2-Deoxyerythritol

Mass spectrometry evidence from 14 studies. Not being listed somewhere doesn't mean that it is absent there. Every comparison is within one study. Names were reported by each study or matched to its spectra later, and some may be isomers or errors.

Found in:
* cerebrospinal fluid (Homo sapiens) | 2 studies
* bulb (Allium sativum) | 1 study
* seedling shoots (Arabidopsis thaliana) | 1 study
* feces (Felis catus) | 1 study
* fruit (Fragaria x ananassa) | 1 study
* MDA-MB-468 cells (Homo sapiens) | 1 study
* blood plasma (Homo sapiens) | 1 study
* urine (Homo sapiens) | 1 study
* blood serum (Homo sapiens) | 1 study
* leaf (Lactuca sativa) | 1 study
* fruit (Malus domestica) | 1 study
* blood serum (Mus musculus) | 1 study
* cecal contents (Mus musculus with Bacteroides thetaiotaomicron with Clostridium sporogenes with Escherichia coli) | 1 study
* cecal contents (Mus musculus with Bacteroides thetaiotaomicron with Clostridium sporogenes with Escherichia coli with Clostridioides difficile) | 1 study
* leaf (Ocimum basilicum) | 1 study
* whole plant (Oryza sativa) | 1 study
* fruit (Solanum lycopersicum) | 1 study
* feces (Sus scrofa) | 1 study
* feces (Sus scrofa with Escherichia coli) | 1 study
* feces (microbial community with Canis lupus familiaris) | 1 study

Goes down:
* clindamycin with placebo (days 26-28) vs baseline — feces of healthy adult domestic shorthair cats — 4x (n=8)